# Macaca fascicularis Coiled-coil-helix-coiled-coil-helix domain containing 6 (CHCHD6) [A0A2K5UD46]

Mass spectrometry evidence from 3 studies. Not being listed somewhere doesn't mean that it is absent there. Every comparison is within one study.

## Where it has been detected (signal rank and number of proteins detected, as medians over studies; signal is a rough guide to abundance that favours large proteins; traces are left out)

• sperm | #880 of 1500 (1 study)
• spinal cord | #2300 of 5200 (1 study)
• cerebral cortex | #2600 of 5300 (1 study)

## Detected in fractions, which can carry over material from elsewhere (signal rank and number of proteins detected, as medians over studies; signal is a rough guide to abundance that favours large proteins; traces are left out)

• cerebral cortex, synaptosomes | #1400 of 7900 (1 study)